# Gallus gallus PLEKHA1 Uncharacterized protein

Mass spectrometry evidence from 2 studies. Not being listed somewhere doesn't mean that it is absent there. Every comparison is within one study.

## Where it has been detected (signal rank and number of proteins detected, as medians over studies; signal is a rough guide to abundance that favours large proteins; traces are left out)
DT40 cells	no. 4200 of 6100 (1 study)

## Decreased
day 15 vs day 1 of chondrogenic culture [chondrogenic micromass cultures from chicken embryonic limb bud chondroprogenitor cells]: 1.8-fold (n=3)
day 6 vs day 1 of chondrogenic culture [chondrogenic micromass cultures from chicken embryonic limb bud chondroprogenitor cells]: 1.7-fold (n=3)